rnls, Renalase isoform X1 in Danio rerio

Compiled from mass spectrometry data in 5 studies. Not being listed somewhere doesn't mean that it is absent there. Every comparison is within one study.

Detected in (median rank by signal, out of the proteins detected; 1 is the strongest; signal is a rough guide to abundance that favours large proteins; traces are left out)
ventricle | rank 940 of 5000 (1 study)
atrium | rank 1300 of 5300 (1 study)
liver | rank 2300 of 5200 (1 study)
larva | rank 2800 of 6000 (1 study)
larval trunk | rank 3200 of 5700 (1 study)
PAC2 cells | rank 3400 of 6400 (1 study)

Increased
day 28 (late stationary phase) vs day 4 (early exponential phase) — zebrafish PAC2 embryonic cell line cultured cells — 1.9× (n=3)